Streptomyces coelicolor ddl (D-alanine--D-alanine ligase)

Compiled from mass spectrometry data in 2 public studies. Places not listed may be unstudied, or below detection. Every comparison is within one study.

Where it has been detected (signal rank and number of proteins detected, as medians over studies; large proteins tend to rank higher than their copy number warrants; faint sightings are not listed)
  cultured cells	rank 990 of 1800 (1 study)

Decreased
  Streptomyces coelicolor colonies grown on SFM agar; strain 2H1A vs wild type: 1.8x (n=3)
  Streptomyces coelicolor colonies grown on SFM agar; strain 2H1I vs wild type: 2.1x (n=3)
  Streptomyces coelicolor colonies grown on SFM agar; strain 9H1B vs wild type: 1.7x (n=3)